# MTSS2, Protein MTSS 2 in Homo sapiens

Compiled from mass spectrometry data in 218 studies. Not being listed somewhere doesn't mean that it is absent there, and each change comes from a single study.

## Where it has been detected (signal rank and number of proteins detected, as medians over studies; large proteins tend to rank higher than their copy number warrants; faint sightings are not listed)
GSC456 glioblastoma stem cells	#1000 of 7000 (1 study)
peripheral blood leukemia cells	#1300 of 5700 (2 studies, 630 to 1900)
brain	#1400 of 5100 (3 studies, 1400 to 1500)
cerebellum	#1200 of 3700 (4 studies, 780 to 1900)
olfactory bulb	#1100 of 3000 (2 studies, 880 to 1400)
bone marrow mesenchymal stromal cells	#1700 of 5800 (1 study)
differentiated neurons	#1200 of 3200 (1 study)
CA1 region of hippocampus	#1600 of 5300 (1 study)
hippocampus	#1400 of 4200 (3 studies, 1400 to 1600)
iPSC-derived retinal pigment epithelium	#2100 of 7600 (1 study)
dorsolateral prefrontal cortex	#1300 of 2800 (1 study)
BJ fibroblasts	#1200 of 2500 (1 study)
prefrontal cortex	#2300 of 8500 (1 study)
myotubes	#1200 of 2100 (1 study)
perirhinal cortex	#1900 of 4900 (1 study)
myoblasts	#1200 of 2000 (1 study)
glioblastoma tumor	#1500 of 3100 (1 study)
synovial fibroblasts	#2100 of 6000 (1 study)
entorhinal cortex	#1900 of 4800 (1 study)
brainstem	#1800 of 4000 (1 study)
cerebral cortex	#2100 of 5600 (3 studies, 1200 to 2600)
HFFF-TERT fibroblasts (Homo sapiens with human cytomegalovirus)	#2300 of 5800 (1 study)
frontal cortex	#2300 of 5500 (2 studies, 2100 to 2500)
motor cortex	#1700 of 3000 (1 study)
MRC-5 cells (Homo sapiens with Simian adenovirus Y25 with Severe acute respiratory syndrome coronavirus 2)	#2500 of 5900 (1 study)
high-grade glioma	#2200 of 4600 (1 study)
skin	#2400 of 5200 (1 study)
MRC-5 cells	#2600 of 5900 (1 study)
hippocampal graft (Homo sapiens with Mus musculus)	#3000 of 7600 (1 study)
foreskin fibroblasts	#2900 of 7200 (1 study)
A549 cells (Homo sapiens with Influenza B virus)	#2500 of 5300 (1 study)
neuroepithelial stem cells	#2000 of 3200 (1 study)
midbrain organoids	#2800 of 6300 (1 study)
premotor cortex	#2100 of 3700 (1 study)
mesangial cells	#3000 of 6800 (1 study)
white matter	#2600 of 5200 (2 studies, 1400 to 3800)
parietal cortex	#2200 of 3700 (1 study)
gingival fibroblasts (Homo sapiens with Human alphaherpesvirus 1)	#2600 of 5200 (1 study)
temporal lobe	#2200 of 3800 (1 study)
sensorimotor cortex	#2100 of 3200 (1 study)
middle temporal gyrus	#2100 of 3200 (1 study)
Merkel cell carcinoma xenograft tumor (Homo sapiens with Mus musculus)	#3800 of 11000 (1 study)
iPSC-derived astrocytes (Homo sapiens with JC polyomavirus)	#3200 of 7600 (1 study)
SUM159PT cells	#3200 of 7200 (1 study)
temporal cortex	#2600 of 4800 (2 studies, 2600 to 2700)
retinal pigment epithelium	#3200 of 7100 (1 study)
keratinocytes	#2400 of 3800 (1 study)
skin fibroblasts	#2700 of 4900 (4 studies, 1300 to 5600)
TIG-3 cells	#3200 of 6700 (1 study)
cholangiocytes	#3400 of 7500 (1 study)
cortical organoids	#2900 of 5400 (2 studies, 2100 to 3700)
T-ALL cells	#3500 of 7500 (1 study)
NCI-H1568 cells	#3400 of 7200 (1 study)
dentate gyrus	#2800 of 4900 (1 study)
MCF7 and T47D cells	#3500 of 7400 (1 study)
glioblastoma cells	#3900 of 8700 (2 studies, 3100 to 4800)
HaCaT cells (Homo sapiens with Human alphaherpesvirus 1)	#3500 of 6600 (1 study)
A-498 cells	#3700 of 7400 (1 study)
cervical squamous cell carcinoma cells	#3600 of 6300 (1 study)
SaOS-2 cells	#3700 of 7000 (1 study)
medulloblastoma	#4100 of 8200 (1 study)
medulloblastoma tumor	#4100 of 8300 (1 study)
ES-2 cells	#3200 of 4800 (1 study)
RCC4 cells	#3600 of 6300 (1 study)
HepG2 cells	#4000 of 7800 (11 studies, middle half 3500 to 4700)
KBM-7 cells	#4000 of 7500 (1 study)
HL-60 cells	#3500 of 5900 (1 study)
OECM-1 cells	#3800 of 6700 (1 study)
SK-MEL-28 cells	#4900 of 11000 (1 study)
MDA-MB-231 cells	#4500 of 9300 (3 studies, 3700 to 5600)
mesenchymal stem cells	#3900 of 6800 (1 study)
dermal fibroblasts	#3600 of 5800 (6 studies, 2000 to 4100)
metastatic pancreatic ductal adenocarcinoma tumor	#4000 of 7000 (1 study)
fibroblasts (Homo sapiens with Murine respirovirus)	#4100 of 7300 (1 study)
BT-20 cells	#4300 of 8100 (1 study)
liver	#3700 of 5800 (4 studies, 3100 to 4000)
fibroblasts	#4200 of 7300 (1 study)
adrenal gland	#3900 of 6300 (1 study)
SW620 cells	#4300 of 7900 (1 study)
D283 Med cells	#4800 of 9600 (1 study)
melanoma cells	#4200 of 7400 (1 study)
fibroblasts (Homo sapiens with human cytomegalovirus)	#4000 of 6600 (1 study)
LGG275 astrocytoma cells	#3600 of 5300 (1 study)
iPSC-derived myoblasts	#3800 of 5700 (1 study)
Huh7 cells	#5000 of 9800 (3 studies, 4400 to 5200)
BT-549 cells	#4300 of 7500 (1 study)
1BR3-hTERT cells	#4400 of 7400 (1 study)
JJN-3 cells	#4700 of 8400 (1 study)
cultured breast cell line	#4200 of 6900 (1 study)
iPSC-derived dopaminergic neurons	#4800 of 8800 (1 study)
cerebral organoids	#4500 of 7500 (3 studies, 3700 to 4800)
HFFF-TERT fibroblasts (Homo sapiens with Human betaherpesvirus 5)	#4600 of 7800 (1 study)
VL-17A cells	#4000 of 6100 (1 study)
SK-N-BE(2) cells	#4500 of 7600 (1 study)
MCF-7 cells	#4600 of 7900 (6 studies, 3200 to 5800)
HEK293 cells	#4900 of 8700 (1 study)
HFFF-TERT fibroblasts	#4300 of 6900 (2 studies, 3900 to 4800)
NB4 cells	#4100 of 6000 (1 study)
SKOV3-IP1 cells	#4200 of 6300 (1 study)
tumor	#4200 of 6200 (1 study)
Jurkat cells	#4700 of 7500 (3 studies, 4400 to 4700)
hTERT RPE-1 cells	#4600 of 7100 (1 study)
MD55A3 cells	#4800 of 7700 (1 study)
pericytes (Homo sapiens with Severe acute respiratory syndrome coronavirus 2)	#4400 of 6500 (1 study)
SW480 cells	#4900 of 7900 (1 study)
BJ-5ta cells	#4400 of 6400 (1 study)
cancer cell lines	#4700 of 7300 (1 study)
pericytes (Homo sapiens with Human immunodeficiency virus 1 with Severe acute respiratory syndrome coronavirus 2)	#4500 of 6500 (1 study)
TT cells	#5000 of 8100 (1 study)
placenta barrier model	#4700 of 7000 (1 study)
THP-1 cells	#4700 of 7100 (1 study)
A549 cells	#5100 of 8100 (4 studies, 2900 to 5500)
SNU-423 cells	#4600 of 6600 (1 study)
HaCaT cells	#5200 of 8100 (2 studies, 3900 to 6500)
SH-SY5Y cells	#5600 of 9400 (3 studies, 5500 to 6700)
renal proximal tubular epithelial cells	#5000 of 7500 (1 study)
RKO cells	#5000 of 7300 (1 study)
renal proximal tubular epithelial cells (Homo sapiens with BK polyomavirus)	#5100 of 7500 (1 study)
MCF10A cells	#5000 of 7400 (3 studies, 3700 to 5600)
embryonic stem cells	#5600 of 8900 (1 study)
embryoid bodies	#5600 of 8900 (1 study)
iPSC-derived neural cells	#5500 of 8300 (1 study)
MV4-11 cells	#5600 of 8400 (2 studies, 4800 to 6400)
MEL202 R625G-DEG cells	#5400 of 7900 (1 study)
U2OS cells	#6100 of 9300 (2 studies, 5800 to 6300)
IMR-90 cells	#5800 of 8500 (1 study)
PSN1 cells	#6000 of 8900 (1 study)
prostate cancer cells	#6300 of 9600 (1 study)
HCT116 cells	#6700 of 11000 (1 study)
1321N1 cells	#6800 of 11000 (1 study)
iPSC-derived cardiomyocytes	#7400 of 11000 (1 study)

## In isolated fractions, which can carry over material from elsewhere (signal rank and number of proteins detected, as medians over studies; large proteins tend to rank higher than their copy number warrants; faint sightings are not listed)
prefrontal cortex, extracellular vesicles	#190 of 820 (1 study)
hippocampus, lysis buffer extract	#970 of 4300 (1 study)

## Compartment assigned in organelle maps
actin cytoskeleton, cytosol	HEK293 cells
cytoplasm	MRC-5 cells
cytosol	HFFF2 cells
plasma membrane (UniProt gives cytoplasm and cell projection)	fibroblasts

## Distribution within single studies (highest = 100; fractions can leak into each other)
pleura cancer cell lines 100, kidney cancer cell lines 100, central nervous system cancer cell lines 94, autonomic ganglia cancer cell lines 85, down to ovary cancer cell lines 39
HCC1954 cells 100, HCC1569 cells 93, MCF7 cells 89, HCC1187 cells 63, down to HCC70 cells 44
BT-20 cells 100, MCF7 cells 68, SUM149PT cells 51, MDA-MB-157 cells 47, down to CAL-51 cells 32
foreskin fibroblasts 100, embryoid bodies 20, induced pluripotent stem cells 17
foreskin fibroblasts 100, embryonic stem cells 54, embryoid bodies 53
Kasumi-9 cells 100, HPB-ALL cells 100, P30-OHKUBO cells 99, LC4-1 cells 85, down to 380 cells 12
HepG2 cells 100, Hep3B cells 52, Huh7 cells 46, PH5CH hepatocytes 41, down to PLC/PRF/5 cells 3
HepG2 cells 100, Hep3B cells 52, Huh7 cells 46, PH5CH cells 41, down to PLC/PRF/5 cells 3

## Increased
6 Gy irradiation (48 h) vs untreated, in PBRM1 knockout cells — human 1BR3-hTERT immortalized fibroblasts — 1.5x (n=2)
vemurafenib (24 h) vs untreated — human A375 melanoma cells — 1.8x (n=3)
dexamethasone (1 µM, 48 h) vs untreated — human A549 lung adenocarcinoma cells — 4.7x (n=4)
DZNep vs vehicle, SARS-CoV infected — primary normal human bronchial epithelial cells (NHBE) grown in culture — 1.6x (n=6)
90 days of differentiation vs undifferentiated stem cells — human neocortex-derived neuroepithelial stem cell cultures — 2.1x (n=3)
gefitinib-resistant HCC827/GR vs parental HCC827 — human HCC827 lung adenocarcinoma cells — 2.1x (n=3)
MLN4924 vs DMSO in complete medium — human HEK293T cells — 2.1x (n=4)
MG132 vs DMSO in cysteine-free medium — human HEK293T cells — 2.1x (n=4)
MLN4924 vs DMSO in cysteine-free medium — human HEK293T cells — 2.5x (n=4)
elesclomol with CuCl2 vs vehicle (DMSO) — human HT-1080 fibrosarcoma cells — 1.4x (n=3)
DMAG-17 (3 days) vs untreated — proliferative early-passage human IMR90 lung fibroblasts — 2.4x (n=3)
Ngn2-induced neurons (18 days) vs hiPSCs — human hiPSC-derived Ngn2-induced neurons vs human hiPSCs — 15x (n=2)
day 2 vs day 0 of neuronal differentiation — H9 human embryonic stem cells differentiating into induced neurons by NGN2 induction — 1.4x (n=2)
passage 0 vs day 17 of differentiation — human induced pluripotent stem cells differentiated into keratinocytes in culture — 1.8x (n=5)
day 10 of neuronal differentiation vs undifferentiated iPSCs — human KOLF2.1J iPSCs differentiated into neurons in culture — 1.7x (n=5)
day 21 of neuronal differentiation vs undifferentiated iPSCs — human KOLF2.1J iPSCs differentiated into neurons in culture — 1.8x (n=5)
day 28 of neuronal differentiation vs undifferentiated iPSCs — human KOLF2.1J iPSCs differentiated into neurons in culture — 2.3x (n=5)
day 13 of differentiation vs day 0 iPSCs — human Ff-I01 iPSCs differentiated into hepatocyte-like cells in 2D culture — 2x (n=3)
chronic BRAF-inhibitor resistant vs parental, both DMSO-treated — human K029A melanoma cells — 4.1x (n=3)
differentiation day 2 (48 h) vs proliferating myoblasts (day -1) — immortalized human KM155C25 skeletal muscle satellite cells — 1.3x (n=3)
differentiation day 3 (72 h) vs proliferating myoblasts (day -1) — immortalized human KM155C25 skeletal muscle satellite cells — 1.6x (n=3)
differentiation day 4 (96 h) vs proliferating myoblasts (day -1) — immortalized human KM155C25 skeletal muscle satellite cells — 1.9x (n=3)
tamoxifen-resistant (TAMR) vs parental, both serum-starved and unstimulated — human MCF7 breast cancer cells — 1.5x (n=3)
IGF1 supplementation vs none, day 3 of differentiation — primary human myotubes differentiated in culture from skeletal muscle myoblasts in serum-free medium — 1.9x (n=4)
day 10 vs day 1 of differentiation, without IGF1 — primary human myotubes differentiated in culture from skeletal muscle myoblasts in serum-free medium — 5.1x (n=4)
day 10 vs day 1 of differentiation, with IGF1 — primary human myotubes differentiated in culture from skeletal muscle myoblasts in serum-free medium — 5x (n=4)
DOT1L inhibitor plus EZH2 inhibitor vs DMSO — human OCI-Ly18 diffuse large B cell lymphoma cells — 2x (n=4)
JNJ-64619178 plus indisulam (96 h) vs DMSO — human PSN1 pancreatic cancer cells — 1.5x (n=8)
day 3 vs day 0 of neuronal induction, 2D culture — human ReNcell neural stem cells differentiated into neurons — 1.5x (n=2)
day 8 vs day 0 of neuronal induction, 2D culture — human ReNcell neural stem cells differentiated into neurons — 1.3x (n=2)
palbociclib alone (enlarged) vs palbociclib plus Torin1 for 6 days — human RPE1 cells arrested in G1 with palbociclib — 1.6x (n=3)
MZ1-resistant vs parental — human SUM159 breast cancer cells — 1.6x (n=4)
acidic pH 6.4 vs pH 7.4, both in hypoxia — human SW1222 colorectal cancer cells — 1.5x (n=3)
SW620 vs SW480 cells — human SW620 colorectal adenocarcinoma cells vs human SW480 colorectal adenocarcinoma cells — 1.5x (n=3)
doxycycline-induced EWSR1-FLI1 knockdown vs untreated — human TC-32 Ewing sarcoma cells with doxycycline-inducible EWSR1-FLI1 shRNA — 1.9x (n=3)

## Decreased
22Rv1 prostate cancer cells vs benign RWPE-1 cells, both in MEM — human 22Rv1 prostate cancer cells vs human RWPE-1 benign prostate epithelial cells — 1.7x (n=3)
DZNep vs vehicle, mock-infected — human A549-ACE2 cells — quantified only in mock vehicle (n=4)
DZNep vs vehicle, SARS-CoV infected — human A549-ACE2 cells — quantified only in SARS-CoV vehicle (n=4)
20 µM E2 vs untreated — human BT474 breast cancer cells — 1.8x (n=4)
3D culture vs 2D culture — human C3A hepatocellular carcinoma cells — 2.3x (n=3)
auxin-induced UPF1 depletion (24 h) vs DMSO — human HCT116 cells with auxin-inducible degron-tagged UPF1 — 1.7x (n=4)
chronic heat stress 39 °C for 1 day vs 37 °C, wild type — human HEK293T cells — 3x (n=3)
HCMV infection (48 h) vs mock, in ZAP knockout cells — human HFF-1 foreskin fibroblasts — 1.7x (n=4)
narciclasine (24 h) vs DMSO — human HMC3 microglial cells — 3.3x (n=3)
Torin2 (24 h) vs DMSO — human HMC3 microglial cells — 2.5x (n=3)
day 8 vs day 0 of neuronal differentiation — H9 human embryonic stem cells differentiating into induced neurons by NGN2 induction — 1.5x (n=2)
day 10 vs day 0 of neuronal differentiation — H9 human embryonic stem cells differentiating into induced neurons by NGN2 induction — 1.6x (n=2)
iPSC 201B7 vs parental dermal fibroblasts — human induced pluripotent stem cells 201B7 vs human dermal fibroblasts HDF1388 in culture — 10x (n=3)
apical-out suspension culture vs Matrigel culture, both in differentiation medium for 6 days — human jejunal enteroids derived from adult stem cells — 3x (n=4)
erdafitinib-resistant vs parental — human JMSU1 bladder cancer cells — 1.8x (n=3)
pitavastatin (24 h) vs DMSO, in BRAF-inhibitor resistant cells — human K029A melanoma cells — 1.4x (n=3)
LNCaP prostate cancer cells vs benign RWPE-1 cells, both in MEM — human LNCaP prostate cancer cells vs human RWPE-1 benign prostate epithelial cells — quantified only in RWPE-1 MEM (n=3)
STARD7 shRNA knockdown vs control shRNA — human MCF7 breast cancer cells — 2.4x (n=3)
long-term estrogen-deprived (LTED) cells in their own estrogen-free medium vs parental cells in normal medium — human MCF7 breast cancer cells — 1.6x (n=3)
long-term estrogen deprivation vs parental regular medium — human MCF7 breast cancer cells — 1.8x (n=3)
doxycycline-induced CDS2 knockout vs DMSO vehicle — human OMM2.5 uveal melanoma cells expressing Cas9 with a doxycycline-inducible CDS2 sgRNA — 1.7x (n=3)
500 nM brequinar (7 days) vs DMSO — human PaTu-8902 pancreatic cancer cells — 1.7x (n=3)
5 uM brequinar (7 days) vs DMSO — human PaTu-8902 pancreatic cancer cells — 2.8x (n=3)
PC3 prostate cancer cells vs benign RWPE-1 cells, both in MEM — human PC3 prostate cancer cells vs human RWPE-1 benign prostate epithelial cells — 2.2x (n=3)
day 8 vs day 0 of neuronal induction, 3D culture — human ReNcell neural stem cells differentiated into neurons — 1.3x (n=2)
day 18 vs day 0 of neuronal induction, 3D culture — human ReNcell neural stem cells differentiated into neurons — 1.7x (n=2)
temozolomide for 3 days vs untreated — human U251 glioblastoma cells under continuous temozolomide treatment — 1.6x (n=5)
temozolomide for 6 days vs untreated — human U251 glioblastoma cells under continuous temozolomide treatment — 2.4x (n=5)
temozolomide for 10 days vs untreated — human U251 glioblastoma cells under continuous temozolomide treatment — 1.5x (n=5)
TBXT-inhibiting DARPin D4 vs control DARPin E3_5, both with non-targeting sgRNA — human UM-Chor1 chordoma cells expressing Cas9 — 2.2x (n=3)
TBXT-inhibiting DARPin D4 vs control DARPin E3_5, both with IGFBP3 knockout — human UM-Chor1 chordoma cells expressing Cas9 — 2x (n=3)
reconditioning with whole blood vs decellularized — tissue-engineered human veins — 1.4x (n=15)
100 mM ethanol for 48 h vs untreated — human VL-17A cells (HepG2 derivative overexpressing alcohol dehydrogenase and CYP2E1) — 2x (n=5)

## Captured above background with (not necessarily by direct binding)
PLK1-3HA pull-down vs control pull-down — anti-HA pull-downs from human cultured cells arrested in mitosis with nocodazole and treated with BI-2536 — quantified only in PLK1-3HA (n=6)
N-terminally FLAG-HA-tagged FAM98B pull-down vs parental cells without construct — anti-FLAG pull-downs from human HEK Flp-In T-REx 293 cells — 2.4x (n=3)
anti-IGF2BP3 pull-down vs control IgG, DMSO vehicle — anti-IGF2BP3 or control IgG immunoprecipitates from human HCT116 cells — 44x (n=3)
anti-IGF2BP3 pull-down vs control IgG, tunicamycin — anti-IGF2BP3 or control IgG immunoprecipitates from human HCT116 cells — quantified only in IGF2BP3 tunicamycin (n=3)
anti-IGF2BP3 pull-down with RNase wash vs control IgG, DMSO vehicle — anti-IGF2BP3 or control IgG immunoprecipitates from human HCT116 cells — 46x (n=3)
EPHB6-BirA*-FLAG pull-down vs YFP-BirA*-FLAG control — streptavidin pull-downs from human Flp-In T-REx HEK293 cells expressing BirA* fusion proteins, treated with tetracycline and biotin — quantified only in EPHB6 bait (n=3)
EPHA2-BirA*-FLAG BioID vs YFP-BirA*-FLAG control — streptavidin pull-downs from human HEK293 T-REx cells expressing BirA*-FLAG fusions, induced with tetracycline and treated with biotin — quantified only in EPHA2 BioID (n=3)
StcE E447D pull-down vs unenriched lysate — StcE E447D mucin pull-downs from human SK-BR-3 breast cancer cell lysate vs human SK-BR-3 breast cancer cell lysate — 3100x (n=3)
TRF2 ChIP vs IgG ChIP — anti-telomere-factor ChIP pull-downs of crosslinked chromatin from human U2OS cells — quantified only in TRF2 ChIP (n=4)
TRF2 ChIP vs IgG ChIP — anti-TRF2 ChIP from crosslinked human U2OS cells vs anti-IgG ChIP from crosslinked human U2OS cells — quantified only in TRF2 ChIP (n=4)

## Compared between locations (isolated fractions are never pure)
fibroblasts vs iPSCs — Homo sapiens — 5.8x higher (n=3)
foreskin fibroblasts vs HS980 embryonic stem cells — Homo sapiens — 1.8x higher (n=3)
HepG2 cells vs PH5CH hepatocytes — Homo sapiens — 2.4x higher (n=3)
small extracellular vesicles vs cell lysate — human SW620 colorectal cancer cells — quantified only in SW620 sEV (n=3)
large extracellular vesicles vs cell lysate — human SW620 colorectal cancer cells — quantified only in SW620 lEV (n=3)

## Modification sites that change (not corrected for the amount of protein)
S300 phosphorylation (Q765P7): 10% serum (10 min) vs untreated — human cardiac myocytes (HCM) in culture — 36x lower (n=4)
S300 phosphorylation (Q765P7): 10% serum (10 min) vs untreated — human ML-1 cells — 30x lower (n=4)
S322 phosphorylation (Q765P7): 10% serum (10 min) vs untreated — human HepG2 cells — 78x higher (n=4)
S322 phosphorylation (Q765P7): 10% serum (10 min) vs untreated — human ML-1 cells — 290x higher (n=4)
S342 phosphorylation (Q765P7): 10% serum (10 min) vs untreated — human HaCaT cells — 65x lower (n=4)
S342 phosphorylation (Q765P7): 10% serum (10 min) vs untreated — human ML-1 cells — 2.6x lower (n=4)
S428 phosphorylation (Q765P7): 10% serum (10 min) vs untreated — human cardiac myocytes (HCM) in culture — 2.5x lower (n=4)
S456 phosphorylation (Q765P7): HBSS starvation (1 h) vs fed DMEM — human A549 cells — 3.3x higher (n=6)
S456 phosphorylation (Q765P7): 10% serum (10 min) vs untreated — human BT-474 cells — 2.5x lower (n=4)
S456 phosphorylation (Q765P7): 10% serum (10 min) vs untreated — human ML-1 cells — 1.6x higher (n=4)
S456 phosphorylation (Q765P7): cisplatin for 24 h vs untreated, V5 control cells — human OVCAR5 ovarian cancer cells — 1.7x lower (n=4)
S456 phosphorylation (Q765P7): cisplatin for 24 h vs untreated, V5-CT45 cells — human OVCAR5 ovarian cancer cells — 2.9x lower (n=4)
S456 phosphorylation (Q765P7): brigatinib (2.5 µM, 24 h) vs untreated — human OVCAR-8 ovarian cancer cells — 5.3x lower (n=3)
S456 phosphorylation (Q765P7): differentiated adipocytes (solvent) vs preadipocytes — differentiated human SGBS adipocytes at day 12 vs human SGBS preadipocytes — quantified only in solvent (n=4)
S579 phosphorylation (Q765P7): DYRK1B-SFB overexpression (doxycycline, 36 h) vs DYRK1B control line — human RPE1 epithelial cells — 2.1x higher (n=2)
S579 phosphorylation (Q765P7): 2 µM rosiglitazone vs solvent control — differentiated human SGBS adipocytes at day 12 — 12x higher (n=4)
S579 phosphorylation (Q765P7): hypoxia and glucose deprivation vs normoxia and glucose-replete — human T24 bladder cancer cells — 2.5x lower (n=3)
S580 phosphorylation (Q765P7): 10% serum (10 min) vs untreated — human HepG2 cells — 67x higher (n=4)
S580 phosphorylation (Q765P7): 10% serum (10 min) vs untreated — human ML-1 cells — 56x higher (n=4)
S601 phosphorylation (Q765P7): 10% serum (10 min) vs untreated — human BT-474 cells — 3.1x higher (n=4)
S601 phosphorylation (Q765P7): 10% serum (10 min) vs untreated — human cardiac myocytes (HCM) in culture — 1.5x higher (n=4)
S601 phosphorylation (Q765P7): bFGF (50 ng/ml, 5 min) vs PBS, both with DMSO pretreatment — human D425 medulloblastoma cells — 1.8x higher (n=3)
S601 phosphorylation (Q765P7): bFGF (50 ng/ml, 5 min) vs PBS, both with Prostetin pretreatment — human D425 medulloblastoma cells — 1.9x higher (n=3)
S601 phosphorylation (Q765P7): 10% serum (10 min) vs untreated — human DLD-1 cells — 24x higher (n=4)
S601 phosphorylation (Q765P7): 10% serum (10 min) vs untreated — human HaCaT cells — 4.2x higher (n=4)
S601 phosphorylation (Q765P7): 10% serum (10 min) vs untreated — human HepG2 cells — 3.1x higher (n=4)
S601 phosphorylation (Q765P7): EGF 5 nM (10 min) vs unstimulated in TAMR cells — human MCF7 breast cancer cells — 9.3x higher (n=3)
S601 phosphorylation (Q765P7): 10% serum (10 min) vs untreated — human ML-1 cells — 3x higher (n=4)
S601 phosphorylation (Q765P7): okadaic acid vs untreated — human retinal pigment epithelial cells — 1.3x lower (n=3)
S601 phosphorylation (Q765P7): DYRK1B-SFB overexpression (doxycycline, 36 h) vs DYRK1B control line — human RPE1 epithelial cells — 1.4x higher (n=2)
S612 phosphorylation (Q765P7): CRP-XL (10 µg/ml, 5 min) vs resting — washed blood platelets from healthy adult volunteers — 2.7x lower (n=5)
S612 phosphorylation (Q765P7): cisplatin for 24 h vs untreated, V5 control cells — human OVCAR5 ovarian cancer cells — 1.6x lower (n=4)
S612 phosphorylation (Q765P7): USP7 inhibitor (2 h) vs untreated — human retinal pigment epithelial cells — 1.9x lower (n=3)
S612 phosphorylation (Q765P7): USP7 inhibitor (4 h) vs untreated — human retinal pigment epithelial cells — 2.3x lower (n=2)
S612 phosphorylation (Q765P7): okadaic acid vs untreated — human retinal pigment epithelial cells — 2.1x lower (n=3)
S612 phosphorylation (Q765P7): 2 µM rosiglitazone vs solvent control — differentiated human SGBS adipocytes at day 12 — 4.7x higher (n=4)
S612 phosphorylation (Q765P7): MRTX1257 (72 h) vs DMSO — human SW837 colorectal cancer cells — 1.5x lower (n=4)
S612 and/or S634 phosphorylation (Q765P7): doxycycline-induced KRAS G12D vs vehicle — human iPSC-derived alveolar epithelial type 2 cells carrying doxycycline-inducible KRAS G12D — 1.3x higher (n=4)
S639 phosphorylation (Q765P7): 10% serum (10 min) vs untreated — human HaCaT cells — 2x higher (n=4)
S673 phosphorylation (Q765P7): 10% serum (10 min) vs untreated — human HepG2 cells — 1.5x higher (n=4)
T260 phosphorylation (Q765P7): DYRK1A(WT)-SFB overexpression vs parental — human RPE-1 retinal pigment epithelial cells — 1.3x higher (n=4)
T260 phosphorylation (Q765P7): kinase-dead DYRK1A(K188R)-SFB vs wild-type DYRK1A-SFB overexpression — human RPE-1 retinal pigment epithelial cells — 1.4x lower (n=4)
T539 phosphorylation (Q765P7): 10% serum (10 min) vs untreated — human MIA PaCa-2 cells — 120x higher (n=4)